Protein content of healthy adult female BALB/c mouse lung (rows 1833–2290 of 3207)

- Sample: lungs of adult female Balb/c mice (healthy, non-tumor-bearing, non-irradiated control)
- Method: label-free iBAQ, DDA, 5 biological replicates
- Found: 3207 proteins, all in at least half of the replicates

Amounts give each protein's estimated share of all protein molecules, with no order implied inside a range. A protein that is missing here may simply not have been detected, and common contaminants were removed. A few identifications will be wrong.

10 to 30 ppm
- Acadsb, Short/branched chain specific acyl-CoA dehydrogenase, mitochondrial [Q9DBL1]
- Adipoq, Adiponectin [Q60994]
- Adprs, ADP-ribosylhydrolase ARH3 [Q8CG72]
- Aimp2, Aminoacyl tRNA synthase complex-interacting multifunctional protein 2 [Q8R010]
- Ak4, Adenylate kinase 4, mitochondrial [Q9WUR9]
- Akap8l, A-kinase anchor protein 8-like [Q9R0L7]
- Akt1s1, Proline-rich AKT1 substrate 1 [Q9D1F4]
- Aplp2, Amyloid beta precursor like protein 2 [Q06335]
- Appl1, DCC-interacting protein 13-alpha [Q8K3H0]
- Arcn1, Coatomer subunit delta [Q5XJY5]
- Armc10, Armadillo repeat-containing protein 10 [Q9D0L7]
- Aspscr1, Tether containing UBX domain for GLUT4 [Q8VBT9]
- Atp6v0d1, V-type proton ATPase subunit d 1 [P51863]
- Bacc1, BPTF-associated chromatin complex component 1 [Q9DCT6]
- Blvra, Biliverdin reductase A [Q9CY64]
- Bod1l, Biorientation of chromosomes in cell division protein 1-like 1 [E9Q6J5]
- Bphl, Serine hydrolase BPHL [Q8R164]
- Bud23, 18S rRNA (guanine-N(7))-methyltransferase [Q9CY21]
- Cab39, Calcium-binding protein 39 [Q06138]
- Cand2, Cullin-associated NEDD8-dissociated protein 2 [Q6ZQ73]
- Casc3, Protein CASC3 [Q8K3W3]
- Casp8, Caspase-8 [O89110]
- Cby1, Protein chibby homolog 1 [Q9D1C2]
- Ccdc186, Coiled-coil domain-containing protein 186 [Q8C9S4]
- Cd68, Macrosialin [P31996]
- Cds2, Phosphatidate cytidylyltransferase 2 [Q99L43]
- Cebpb, CCAAT/enhancer-binding protein beta [P28033]
- Cep170, Centrosomal protein of 170 kDa [Q6A065]
- Cetn3, Centrin-3 [O35648]
- Chmp2b, Charged multivesicular body protein 2b [Q8BJF9]
- Chmp4c, Charged multivesicular body protein 4c [Q9D7F7]
- Chrac1, Chromatin accessibility complex protein 1 [Q9JKP8]
- Clec10a, C-type lectin domain family 10 member A [P49300]
- Cmc1, COX assembly mitochondrial protein homolog [Q9CPZ8]
- Cobl, Protein cordon-bleu [Q5NBX1]
- Copb1, Coatomer subunit beta [Q9JIF7]
- Copg1, Coatomer subunit gamma-1 [Q9QZE5]
- Cops7b, COP9 signalosome complex subunit 7b [Q8BV13]
- Cox6a1, Cytochrome c oxidase subunit 6A1, mitochondrial [P43024]
- Crlf3, Cytokine receptor-like factor 3 [Q9Z2L7]
- Cstf2/Cstf2t, Cleavage stimulation factor subunit 2 [Q8BIQ5]
- Ctdsp1, Carboxy-terminal domain RNA polymerase II polypeptide A small phosphatase 1 [P58466]
- Dmtn, Dematin [Q9WV69]
- Dnajb1, DnaJ homolog subfamily B member 1 [Q9QYJ3]
- Dnajc17, DnaJ homolog subfamily C member 17 [Q91WT4]
- Dnm2, Dynamin-2 [P39054]
- Eef1a2, Elongation factor 1-alpha 2 [P62631]
- Eif2a, Eukaryotic translation initiation factor 2A [Q8BJW6]
- Eif2s1, Eukaryotic translation initiation factor 2 subunit 1 [Q6ZWX6]
- Eif3f, Eukaryotic translation initiation factor 3 subunit F [Q9DCH4]
- Eif4enif1, Eukaryotic translation initiation factor 4E transporter [Q9EST3]
- Eng, Endoglin [Q63961]
- Epb41, Protein 4.1 [P48193]
- Eps15, Epidermal growth factor receptor substrate 15 [P42567]
- Eps8l1, Epidermal growth factor receptor kinase substrate 8-like protein 1 [Q8R5F8]
- Erbin, Erbin [Q80TH2]
- Fah, Fumarylacetoacetase [P35505]
- Fam98b, Protein FAM98B [Q80VD1]
- Fbp2, Fructose-1,6-bisphosphatase isozyme 2 [P70695]
- Fdx1, Adrenodoxin, mitochondrial [P46656]
- Fen1, Flap endonuclease 1 [P39749]
- Fgd5, FYVE, RhoGEF and PH domain-containing protein 5 [Q80UZ0]
- Fkbp9, Peptidyl-prolyl cis-trans isomerase FKBP9 [Q9Z247]
- Fn1, Fibronectin [P11276]
- Fstl1, Follistatin-related protein 1 [Q62356]
- Ganab, Neutral alpha-glucosidase AB [Q8BHN3]
- Gas7, Growth arrest-specific protein 7 [Q60780]
- Gbp2, Guanylate-binding protein 2 [Q9Z0E6]
- Gdi1, Rab GDP dissociation inhibitor alpha [P50396]
- Gkap1, G kinase-anchoring protein 1 [Q9JMB0]
- Gna11, Guanine nucleotide-binding protein subunit alpha-11 [P21278]
- Gna13, Guanine nucleotide-binding protein subunit alpha-13 [P27601]
- Golga5, Golgin subfamily A member 5 [Q9QYE6]
- Gpx4, Phospholipid hydroperoxide glutathione peroxidase GPX4 [O70325]
- Gstz1, Maleylacetoacetate isomerase [Q9WVL0]
- Hdlbp, Vigilin [Q8VDJ3]
- Hmbox1, Homeobox-containing protein 1 [Q8BJA3]
- Homer3, Homer protein homolog 3 [Q99JP6]
- Hsd17b12, Very-long-chain 3-oxoacyl-CoA reductase [O70503]
- Hsd17b4, Peroxisomal multifunctional enzyme type 2 [P51660]
- Ighm, Immunoglobulin heavy constant mu [P01872]
- Impdh2, Inosine-5'-monophosphate dehydrogenase 2 [P24547]
- Itih2, Inter-alpha-trypsin inhibitor heavy chain H2 [Q61703]
- Katnal2/Afg2a, Katanin p60 ATPase-containing subunit A-like 2 [Q9D3R6]
- Kri1, Protein KRI1 homolog [Q8VDQ9]
- Lamb2, Laminin subunit beta-2 [Q61292]
- Lbr, Delta(14)-sterol reductase LBR [Q3U9G9]
- Lcn2, Neutrophil gelatinase-associated lipocalin [P11672]
- Lemd3, Inner nuclear membrane protein Man1 [Q9WU40]
- Letm1, Mitochondrial proton/calcium exchanger protein [Q9Z2I0]
- Lgals9, Galectin-9 [O08573]
- Lman1, Protein ERGIC-53 [Q9D0F3]
- Lrp1, Prolow-density lipoprotein receptor-related protein 1 [Q91ZX7]
- Ltf, Lactotransferrin [P08071]
- Map2k1, Dual specificity mitogen-activated protein kinase kinase 1 [P31938]
- Mapre2, Microtubule-associated protein RP/EB family member 2 [Q8R001]
- Mapre3, Microtubule-associated protein RP/EB family member 3 [Q6PER3]
- Mia3, Transport and Golgi organization protein 1 homolog [Q8BI84]
- Mmut, Methylmalonyl-CoA mutase, mitochondrial [P16332]
- Moap1, Modulator of apoptosis 1 [Q9ERH6]
- Mrpl41, Large ribosomal subunit protein mL41 [Q9CQN7]
- Mrpl43, Large ribosomal subunit protein mL43 [Q99N89]
- Mrps6, Small ribosomal subunit protein bS6m [P58064]
- Mthfd1, C-1-tetrahydrofolate synthase, cytoplasmic [Q922D8]
- Mxra8, Matrix remodeling-associated protein 8 [Q9DBV4]
- Mybbp1a, Myb-binding protein 1A [Q7TPV4]
- Nck2, Cytoplasmic protein NCK2 [O55033]
- Ndufa10, NADH dehydrogenase [ubiquinone] 1 alpha subcomplex subunit 10, mitochondrial [Q99LC3]
- Ndufv1, NADH dehydrogenase [ubiquinone] flavoprotein 1, mitochondrial [Q91YT0]
- Nnt, NAD(P) transhydrogenase, mitochondrial [Q61941]
- Nono, Non-POU domain-containing octamer-binding protein [Q99K48]
- Numb, Protein numb homolog [Q9QZS3]
- Nup50, Nuclear pore complex protein Nup50 [Q9JIH2]
- Ola1, Obg-like ATPase 1 [Q9CZ30]
- Oxct1, Succinyl-CoA:3-ketoacid coenzyme A transferase 1, mitochondrial [Q9D0K2]
- P33monox, Putative monooxygenase p33MONOX [Q9DBN4]
- Paf1, RNA polymerase II-associated factor 1 homolog [Q8K2T8]
- Pag1, Phosphoprotein associated with glycosphingolipid-enriched microdomains 1 [Q3U1F9]
- Pak4, Serine/threonine-protein kinase PAK 4 [Q8BTW9]
- Pgm2, Phosphopentomutase [Q7TSV4]
- Plin4, Perilipin-4 [O88492]
- Pml, Protein PML [Q60953]
- Ppm1f, Protein phosphatase 1F [Q8CGA0]
- Ppp2r2a, Serine/threonine-protein phosphatase 2A 55 kDa regulatory subunit B alpha isoform [Q6P1F6]
- Ppp2r5a, Serine/threonine-protein phosphatase 2A 56 kDa regulatory subunit alpha isoform [Q6PD03]
- Ppp6r1, Serine/threonine-protein phosphatase 6 regulatory subunit 1 [Q7TSI3]
- Psmb3, Proteasome subunit beta type-3 [Q9R1P1]
- Psmb7, Proteasome subunit beta type-7 [P70195]
- Psmc2, 26S proteasome regulatory subunit 7 [P46471]
- Psmd11, 26S proteasome non-ATPase regulatory subunit 11 [Q8BG32]
- Psmd12, 26S proteasome non-ATPase regulatory subunit 12 [Q9D8W5]
- Psmd6, 26S proteasome non-ATPase regulatory subunit 6 [Q99JI4]
- Psme3, Proteasome activator complex subunit 3 [P61290]
- Psme3ip1, PSME3-interacting protein [Q91WE2]
- Ptgfrn, Prostaglandin F2 receptor negative regulator [Q9WV91]
- Rab18, Ras-related protein Rab-18 [P35293]
- Rab5a, Ras-related protein Rab-5A [Q9CQD1]
- Rab9a, Ras-related protein Rab-9A [Q9R0M6]
- Rabgap1, Rab GTPase-activating protein 1 [A2AWA9]
- Rad23a, UV excision repair protein RAD23 homolog A [P54726]
- Rbm17, Splicing factor 45 [Q8JZX4]
- Reps1, RalBP1-associated Eps domain-containing protein 1 [O54916]
- Rilpl1, RILP-like protein 1 [Q9JJC6]
- Ring1, E3 ubiquitin-protein ligase RING1 [O35730]
- Rpl7, Large ribosomal subunit protein uL30 [P14148]
- Rps9, Small ribosomal subunit protein uS4 [Q6ZWN5]
- Rsl1d1, Ribosomal L1 domain-containing protein 1 [Q8BVY0]
- Ruvbl1, RuvB-like 1 [P60122]
- Sash3, SAM and SH3 domain-containing protein 3 [Q8K352]
- Sbds, Ribosome maturation protein SBDS [P70122]
- Sbspon, Somatomedin-B and thrombospondin type-1 domain-containing protein [Q3UPR9]
- Sde2, Splicing regulator SDE2 [Q8K1J5]
- Sdf2l1, Stromal cell-derived factor 2-like protein 1 [Q9ESP1]
- Serpina6, Corticosteroid-binding globulin [Q06770]
- Serpinf2, Alpha-2-antiplasmin [Q61247]
- Setd7, Histone-lysine N-methyltransferase SETD7 [Q8VHL1]
- Sh3bp5l, SH3 domain-binding protein 5-like [Q99LH9]
- Slc25a10, Mitochondrial dicarboxylate carrier [Q9QZD8]
- Slc25a11, Mitochondrial 2-oxoglutarate/malate carrier protein [Q9CR62]
- Slc43a3, Equilibrative nucleobase transporter 1 [A2AVZ9]
- Sntb1, Beta-1-syntrophin [Q99L88]
- Src, Proto-oncogene tyrosine-protein kinase Src [P05480]
- Srgap2, SLIT-ROBO Rho GTPase-activating protein 2 [Q91Z67]
- Srprb, Signal recognition particle receptor subunit beta [P47758]
- Stard10, START domain-containing protein 10 [Q9JMD3]
- Stom, Stomatin [P54116]
- Strap, Serine-threonine kinase receptor-associated protein [Q9Z1Z2]
- Strn4, Striatin-4 [P58404]
- Stxbp1, Syntaxin-binding protein 1 [O08599]
- Sugt1, Protein SGT1 homolog [Q9CX34]
- Surf4, Surfeit locus protein 4 [Q64310]
- Tcerg1, Transcription elongation regulator 1 [Q8CGF7]
- Tfeb, Transcription factor EB [Q9R210]
- Treml1, Trem-like transcript 1 protein [Q8K558]
- Tspan13, Tetraspanin-13 [Q9D8C2]
- Tssc4, U5 small nuclear ribonucleoprotein TSSC4 [Q9JHE7]
- Ttc1, Tetratricopeptide repeat protein 1 [Q91Z38]
- Tubb4a, Tubulin beta-4A chain [Q9D6F9]
- Txlng, Gamma-taxilin [Q8BHN1]
- Txn2, Thioredoxin, mitochondrial [P97493]
- Txnrd1, Thioredoxin reductase 1, cytoplasmic [Q9JMH6]
- U2af2, Splicing factor U2AF 65 kDa subunit [P26369]
- Ubap2, Ubiquitin-associated protein 2 [Q91VX2]
- Ube2g1, Ubiquitin-conjugating enzyme E2 G1 [P62254]
- Ubtf, Nucleolar transcription factor 1 [P25976]
- Uchl1, Ubiquitin carboxyl-terminal hydrolase isozyme L1 [Q9R0P9]
- Ugp2, UTP--glucose-1-phosphate uridylyltransferase [Q91ZJ5]
- Use1, Vesicle transport protein USE1 [Q9CQ56]
- Vtn, Vitronectin [P29788]
- Wasl, Actin nucleation-promoting factor WASL [Q91YD9]
- Wbp11, WW domain-binding protein 11 [Q923D5]
- Wbp2, WW domain-binding protein 2 [P97765]
- Wipf3, WAS/WASL-interacting protein family member 3 [P0C7L0]
- Wnk1, Serine/threonine-protein kinase WNK1 [P83741]
- Zbtb8os, Protein archease [Q505B7]
- Znf512, Zinc finger protein 512 [Q69Z99]

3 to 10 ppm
- Aak1, AP2-associated protein kinase 1 [Q3UHJ0]
- Aars1, Alanine--tRNA ligase, cytoplasmic [Q8BGQ7]
- Abraxas2, BRISC complex subunit Abraxas 2 [Q3TCJ1]
- Acot7, Cytosolic acyl coenzyme A thioester hydrolase [Q91V12]
- Acsl1, Long-chain-fatty-acid--CoA ligase 1 [P41216]
- Acsl5, Long-chain-fatty-acid--CoA ligase 5 [Q8JZR0]
- Adgrf5, Adhesion G protein-coupled receptor F5 [G5E8Q8]
- Adss1, Adenylosuccinate synthetase isozyme 1 [P28650]
- Ahctf1, Protein ELYS [Q8CJF7]
- Akr1b8, Aldose reductase-related protein 2 [P45377]
- Akr7a2, Aflatoxin B1 aldehyde reductase member 2 [Q8CG76]
- Aldh3a2, Aldehyde dehydrogenase family 3 member A2 [P47740]
- Aldh3b1, Aldehyde dehydrogenase family 3 member B1 [Q80VQ0]
- Ank3, Ankyrin-3 [G5E8K5]
- Aoc3, Amine oxidase [copper-containing] 3 [O70423]
- Ap2m1, AP-2 complex subunit mu [P84091]
- Apool, MICOS complex subunit Mic27 [Q78IK4]
- Arhgap17, Rho GTPase-activating protein 17 [Q3UIA2]
- Arhgef17, Rho guanine nucleotide exchange factor 17 [Q80U35]
- Art3, Ecto-ADP-ribosyltransferase 3 [Q8R2G4]
- As3mt, Arsenite methyltransferase [Q91WU5]
- Asph, Aspartyl/asparaginyl beta-hydroxylase [Q8BSY0]
- Aspn, Asporin [Q99MQ4]
- Atrx, Transcriptional regulator ATRX [Q61687]
- Atxn10, Ataxin-10 [P28658]
- Atxn2, Ataxin-2 [O70305]
- Bag5, BAG family molecular chaperone regulator 5 [Q8CI32]
- Bcas2, Pre-mRNA-splicing factor SPF27 [Q9D287]
- Bcat2, Branched-chain-amino-acid aminotransferase, mitochondrial [O35855]
- Blmh, Bleomycin hydrolase [Q8R016]
- Bola3, BolA-like protein 3 [Q8CEI1]
- Bpgm, Bisphosphoglycerate mutase [P15327]
- Brd7, Bromodomain-containing protein 7 [O88665]
- Bzw1, eIF5-mimic protein 2 [Q9CQC6]
- Ca8, Carbonic anhydrase-related protein [P28651]
- Ccdc22, Coiled-coil domain-containing protein 22 [Q9JIG7]
- Ccdc85b, Coiled-coil domain-containing protein 85B [Q6PDY0]
- Ccl6, C-C motif chemokine 6 [P27784]
- Cdk5rap3, CDK5 regulatory subunit-associated protein 3 [Q99LM2]
- Cep135, Centrosomal protein of 135 kDa [Q6P5D4]
- Cfap36, Cilia- and flagella-associated protein 36 [Q8C6E0]
- Chi3l1, Chitinase-3-like protein 1 [Q61362]
- Cldn3, Claudin-3 [Q9Z0G9]
- Cmpk2, UMP-CMP kinase 2, mitochondrial [Q3U5Q7]
- Cnot3, CCR4-NOT transcription complex subunit 3 [Q8K0V4]
- Col4a2, Collagen alpha-2(IV) chain [P08122]
- Commd10, COMM domain-containing protein 10 [Q8JZY2]
- Commd9, COMM domain-containing protein 9 [Q8K2Q0]
- Cope, Coatomer subunit epsilon [O89079]
- Cpne3, Copine-3 [Q8BT60]
- Cryl1, Lambda-crystallin homolog [Q99KP3]
- Crym, Ketimine reductase mu-crystallin [O54983]
- Ctbp1, C-terminal-binding protein 1 [O88712]
- Ctsg, Cathepsin G [P28293]
- Cuedc2, CUE domain-containing protein 2 [Q9CXX9]
- Cyfip1, Cytoplasmic FMR1-interacting protein 1 [Q7TMB8]
- Cygb, Cytoglobin [Q9CX80]
- Cyria, CYFIP-related Rac1 interactor A [Q8BHZ0]
- Cyth3, Cytohesin-3 [O08967]
- Dab2ip, Disabled homolog 2-interacting protein [Q3UHC7]
- Dach1, Dachshund homolog 1 [Q9QYB2]
- Dbt, Lipoamide acyltransferase component of branched-chain alpha-keto acid dehydrogenase complex, mitochondrial [P53395]
- Ddx1, ATP-dependent RNA helicase DDX1 [Q91VR5]
- Ddx46, Probable ATP-dependent RNA helicase DDX46 [Q569Z5]
- Dennd2b, DENN domain-containing protein 2B [Q924W7]
- Dhx9, ATP-dependent RNA helicase A [O70133]
- Dip2b, Disco-interacting protein 2 homolog B [Q3UH60]
- Dkc1, H/ACA ribonucleoprotein complex subunit DKC1 [Q9ESX5]
- Echdc3, Enoyl-CoA hydratase domain-containing protein 3, mitochondrial [Q9D7J9]
- Eif1ad, Probable RNA-binding protein EIF1AD [Q3THJ3]
- Eif3c, Eukaryotic translation initiation factor 3 subunit C [Q8R1B4]
- Eif3h, Eukaryotic translation initiation factor 3 subunit H [Q91WK2]
- Eif3k, Eukaryotic translation initiation factor 3 subunit K [Q9DBZ5]
- Epb41l5, Band 4.1-like protein 5 [Q8BGS1]
- Eprs1, Bifunctional glutamate/proline--tRNA ligase [Q8CGC7]
- Esyt2, Extended synaptotagmin-2 [Q3TZZ7]
- Fam114a2, Protein FAM114A2 [Q8VE88]
- FAM120A, Constitutive coactivator of PPAR-gamma-like protein 1 [Q6A0A9]
- Fam177a1, Protein FAM177A1 [Q8BR63]
- Fam32a, Protein FAM32A [Q9CR80]
- Fbln1, Fibulin-1 [Q08879]
- Fkbp15, FK506-binding protein 15 [Q6P9Q6]
- Flrt3, Leucine-rich repeat transmembrane protein FLRT3 [Q8BGT1]
- Foxj3, Forkhead box protein J3 [Q8BUR3]
- Foxo1, Forkhead box protein O1 [Q9R1E0]
- Foxo3, Forkhead box protein O3 [Q9WVH4]
- Frmd4a, FERM domain-containing protein 4A [Q8BIE6]
- Fxr2, RNA-binding protein FXR2 [Q9WVR4]
- Gar1, H/ACA ribonucleoprotein complex subunit 1 [Q9CY66]
- Gatd1, Glutamine amidotransferase-like class 1 domain-containing protein 1 [Q8BFQ8]
- Gbp3, Guanylate-binding protein 3 [Q61107]
- Gcc1, GRIP and coiled-coil domain-containing protein 1 [Q9D4H2]
- Gipc3, PDZ domain-containing protein GIPC3 [Q8R5M0]
- Golga1, Golgin subfamily A member 1 [Q9CW79]
- Gprin3, G protein-regulated inducer of neurite outgrowth 3 [Q8BWS5]
- Gps1, COP9 signalosome complex subunit 1 [Q99LD4]
- Gtf2e2, General transcription factor IIE subunit 2 [Q9D902]
- Hbb-y, Hemoglobin subunit epsilon-Y2 [P02104]
- Hibch, 3-hydroxyisobutyryl-CoA hydrolase, mitochondrial [Q8QZS1]
- Hm13, Signal peptide peptidase [Q9D8V0]
- Hnrnpul1, Heterogeneous nuclear ribonucleoprotein U-like protein 1 [Q8VDM6]
- Igfbp3, Insulin-like growth factor-binding protein 3 [P47878]
- Ighg1, Ig gamma-1 chain C region secreted form [P01868]
- Igkv7-33, Ig kappa chain V-III region PC 2413 [P01657]
- Il16, Pro-interleukin-16 [O54824]
- Ilf2, Interleukin enhancer-binding factor 2 [Q9CXY6]
- Irag1, Inositol 1,4,5-triphosphate receptor associated 1 [Q9WUX5]
- Isoc1, Isochorismatase domain-containing protein 1 [Q91V64]
- Itga6, Integrin alpha-6 [Q61739]
- Iws1, Protein IWS1 homolog [Q8C1D8]
- Kank4, KN motif and ankyrin repeat domain-containing protein 4 [Q6P9J5]
- Kat7, Histone acetyltransferase KAT7 [Q5SVQ0]
- Klc3, Kinesin light chain 3 [Q91W40]
- Lamtor1, Ragulator complex protein LAMTOR1 [Q9CQ22]
- Larp4, La-related protein 4 [Q8BWW4]
- Maged1, Melanoma-associated antigen D1 [Q9QYH6]
- Magi3, Membrane-associated guanylate kinase, WW and PDZ domain-containing protein 3 [Q9EQJ9]
- Marcksl1, MARCKS-related protein [P28667]
- Mark2, Serine/threonine-protein kinase MARK2 [Q05512]
- Mat2b, Methionine adenosyltransferase 2 subunit beta [Q99LB6]
- Mccc2, Methylcrotonoyl-CoA carboxylase beta chain, mitochondrial [Q3ULD5]
- Mcts1/Mcts2, Malignant T-cell-amplified sequence 1 [Q9DB27]
- Mical1, [F-actin]-monooxygenase MICAL1 [Q8VDP3]
- Mid1ip1, Mid1-interacting protein 1 [Q9CQ20]
- Mlec, Malectin [Q6ZQI3]
- Mob1a/Mob1b, MOB kinase activator 1A [Q921Y0]
- Mrpl50, Large ribosomal subunit protein mL50 [Q8VDT9]
- Mrpl58, Large ribosomal subunit protein mL62 [Q8R035]
- Mrps31, Small ribosomal subunit protein mS31 [Q61733]
- Mtarc2, Mitochondrial amidoxime reducing component 2 [Q922Q1]
- Mvp, Major vault protein [Q9EQK5]
- Myh8, Myosin-8 [P13542]
- Myl2, Myosin regulatory light chain 2, ventricular/cardiac muscle isoform [P51667]
- Myo18a, Unconventional myosin-XVIIIa [Q9JMH9]
- Myof, Myoferlin [Q69ZN7]
- Nck1, SH2/SH3 adapter protein Nck1 [Q99M51]
- Ndufb5, NADH dehydrogenase [ubiquinone] 1 beta subcomplex subunit 5, mitochondrial [Q9CQH3]
- Ndufs1, NADH-ubiquinone oxidoreductase 75 kDa subunit, mitochondrial [Q91VD9]
- Ndufs3, NADH dehydrogenase [ubiquinone] iron-sulfur protein 3, mitochondrial [Q9DCT2]
- Nelfa, Negative elongation factor A [Q8BG30]
- Nes, Nestin [Q6P5H2]
- Nipsnap3b, Protein NipSnap homolog 3B [Q9CQE1]
- Nkx2-4/Nkx2-1, Homeobox protein Nkx-2.4 [Q9EQM3]
- Nop58, Nucleolar protein 58 [Q6DFW4]
- Npepps, Puromycin-sensitive aminopeptidase [Q11011]
- Nsf, Vesicle-fusing ATPase [P46460]
- Nsrp1, Nuclear speckle splicing regulatory protein 1 [Q5NCR9]
- Nt5c3b, 7-methylguanosine phosphate-specific 5'-nucleotidase [Q3UFY7]
- Nudcd3, NudC domain-containing protein 3 [Q8R1N4]
- Nudt5, ADP-sugar pyrophosphatase [Q9JKX6]
- Nup43, Nucleoporin Nup43 [P59235]
- Odf2, Outer dense fiber protein 2 [A3KGV1]
- Opa1, Dynamin-like GTPase OPA1, mitochondrial [P58281]
- Pabpn1, Polyadenylate-binding protein 2 [Q8CCS6]
- Parp3, Protein mono-ADP-ribosyltransferase PARP3 [Q3ULW8]
- Patj, InaD-like protein [Q63ZW7]
- Pcca, Propionyl-CoA carboxylase alpha chain, mitochondrial [Q91ZA3]
- Pcm1, Pericentriolar material 1 protein [Q9R0L6]
- Pdcd6, Programmed cell death protein 6 [P12815]
- Pde5a, cGMP-specific 3',5'-cyclic phosphodiesterase [Q8CG03]
- Pdia5, Protein disulfide-isomerase A5 [Q921X9]
- Pdrg1, p53 and DNA damage-regulated protein 1 [P59048]
- Pdxdc1, Pyridoxal-dependent decarboxylase domain-containing protein 1 [Q99K01]
- Peak1, Inactive tyrosine-protein kinase PEAK1 [Q69Z38]
- Pgm5, Phosphoglucomutase-like protein 5 [Q8BZF8]
- Plek, Pleckstrin [Q9JHK5]
- Plekho1, Pleckstrin homology domain-containing family O member 1 [Q9JIY0]
- Plxdc2, Plexin domain-containing protein 2 [Q9DC11]
- Polr2m, DNA-directed RNA polymerase II subunit GRINL1A [Q6P6I6]
- Ppp1cb, Serine/threonine-protein phosphatase PP1-beta catalytic subunit [P62141]
- Ppp1cc, Serine/threonine-protein phosphatase PP1-gamma catalytic subunit [P63087]
- Prep, Prolyl endopeptidase [Q9QUR6]
- Prkaca, cAMP-dependent protein kinase catalytic subunit alpha [P05132]
- Prpf19, Pre-mRNA-processing factor 19 [Q99KP6]
- Prpf40a, Pre-mRNA-processing factor 40 homolog A [Q9R1C7]
- Prph, Peripherin [P15331]
- Psmb5, Proteasome subunit beta type-5 [O55234]
- Psmd13, 26S proteasome non-ATPase regulatory subunit 13 [Q9WVJ2]
- Psmd5, 26S proteasome non-ATPase regulatory subunit 5 [Q8BJY1]
- Ptges2, Prostaglandin E synthase 2 [Q8BWM0]
- Ptgs1, Prostaglandin G/H synthase 1 [P22437]
- Puf60, Poly(U)-binding-splicing factor PUF60 [Q3UEB3]
- Pygb, Glycogen phosphorylase, brain form [Q8CI94]
- Rab11fip5, Rab11 family-interacting protein 5 [Q8R361]
- Rab21, Ras-related protein Rab-21 [P35282]
- Rad21, Double-strand-break repair protein rad21 homolog [Q61550]
- Ralbp1, RalA-binding protein 1 [Q62172]
- Ranbp3, Ran-binding protein 3 [Q9CT10]
- Rarres2, Retinoic acid receptor responder protein 2 [Q9DD06]
- Rbm25, RNA-binding protein 25 [B2RY56]
- Rbm5, RNA-binding protein 5 [Q91YE7]
- Rer1, Protein RER1 [Q9CQU3]
- Rif1, Telomere-associated protein RIF1 [Q6PR54]
- Rock2, Rho-associated protein kinase 2 [P70336]
- Rpl6, Large ribosomal subunit protein eL6 [P47911]
- Rrp15, RRP15-like protein [Q9CYX7]
- Rsrc2, Arginine/serine-rich coiled-coil protein 2 [A2RTL5]
- Rtcb, RNA-splicing ligase RtcB homolog [Q99LF4]
- Scarf1, Scavenger receptor class F member 1 [Q5ND28]
- Scrib, Protein scribble homolog [Q80U72]
- Scrn1, Secernin-1 [Q9CZC8]
- Sec14l4, SEC14-like protein 4 [Q8R0F9]
- Septin6, Septin-6 [Q9R1T4]
- Serpina1d, Alpha-1-antitrypsin 1-4 [Q00897]
- Sh3d19, SH3 domain-containing protein 19 [Q91X43]
- Shroom4, Protein Shroom4 [Q1W617]
- Sipa1l3, Signal-induced proliferation-associated 1-like protein 3 [G3X9J0]
- Slc16a1, Monocarboxylate transporter 1 [P53986]
- Slc1a4, Neutral amino acid transporter A [O35874]
- Slc25a1, Tricarboxylate transport protein, mitochondrial [Q8JZU2]
- Slc25a20, Mitochondrial carnitine/acylcarnitine carrier protein [Q9Z2Z6]
- Slc4a2, Anion exchange protein 2 [P13808]
- Smarca2, SWI/SNF-related matrix-associated actin-dependent regulator of chromatin subfamily A member 2 [Q6DIC0]
- Spag9, C-Jun-amino-terminal kinase-interacting protein 4 [Q58A65]
- Sptb, Spectrin beta chain, erythrocytic [P15508]
- Srcin1, SRC kinase signaling inhibitor 1 [Q9QWI6]
- Srsf10, Serine/arginine-rich splicing factor 10 [Q9R0U0]
- Stk25, Serine/threonine-protein kinase 25 [Q9Z2W1]
- Strn3, Striatin-3 [Q9ERG2]
- Stub1, E3 ubiquitin-protein ligase CHIP [Q9WUD1]
- Tcf4, Transcription factor 4 [Q60722]
- Tes, Testin [P47226]
- Tgfb1, Transforming growth factor beta-1 proprotein [P04202]
- Tln2, Talin-2 [Q71LX4]
- Tlr3, Toll-like receptor 3 [Q99MB1]
- Tmem43, Transmembrane protein 43 [Q9DBS1]
- Tmf1, TATA element modulatory factor [B9EKI3]
- Tnip1, TNFAIP3-interacting protein 1 [Q9WUU8]
- Tnni2, Troponin I, fast skeletal muscle [P13412]
- Tnpo1, Transportin-1 [Q8BFY9]
- Top2b, DNA topoisomerase 2-beta [Q64511]
- Tp53bp2, Apoptosis-stimulating of p53 protein 2 [Q8CG79]
- Tra2b, Transformer-2 protein homolog beta [P62996]
- Tradd, Tumor necrosis factor receptor type 1-associated DEATH domain protein [Q3U0V2]
- Trmt112, Multifunctional methyltransferase subunit TRM112-like protein [Q9DCG9]
- Tsc22d4, TSC22 domain family protein 4 [Q9EQN3]
- Tubb1, Tubulin beta-1 chain [A2AQ07]
- Txlnb, Beta-taxilin [Q8VBT1]
- Uap1l1, UDP-N-acetylhexosamine pyrophosphorylase-like protein 1 [Q3TW96]
- Uba2, SUMO-activating enzyme subunit 2 [Q9Z1F9]
- Uba5, Ubiquitin-like modifier-activating enzyme 5 [Q8VE47]
- Ubxn4, UBX domain-containing protein 4 [Q8VCH8]
- Uchl5, Ubiquitin carboxyl-terminal hydrolase isozyme L5 [Q9WUP7]
- Uggt1, UDP-glucose:glycoprotein glucosyltransferase 1 [Q6P5E4]
- Ugt1a6/Ugt1a9/Ugt1a7/…, UDP-glucuronosyltransferase 1A6 [Q64435]
- Unc45a, Protein unc-45 homolog A [Q99KD5]
- Vars1, Valine--tRNA ligase [Q9Z1Q9]
- Vcam1, Vascular cell adhesion protein 1 [P29533]
- Vegfa, Vascular endothelial growth factor A, long form [Q00731]
- Vps26b, Vacuolar protein sorting-associated protein 26B [Q8C0E2]
- Vps72, Vacuolar protein sorting-associated protein 72 homolog [Q62481]
- Vta1, Vacuolar protein sorting-associated protein VTA1 homolog [Q9CR26]
- Wbp4, WW domain-binding protein 4 [Q61048]
- Xpo1, Exportin-1 [Q6P5F9]
- Xrcc1, DNA repair protein XRCC1 [Q60596]
- Yap1, Transcriptional coactivator YAP1 [P46938]
- Yes1, Tyrosine-protein kinase Yes [Q04736]
- Zc3h18, Zinc finger CCCH domain-containing protein 18 [Q0P678]
- Zdhhc5, Palmitoyltransferase ZDHHC5 [Q8VDZ4]
- Zfand3, AN1-type zinc finger protein 3 [Q497H0]
- Zfand5, AN1-type zinc finger protein 5 [O88878]
- Zfp36l1, mRNA decay activator protein ZFP36L1 [P23950]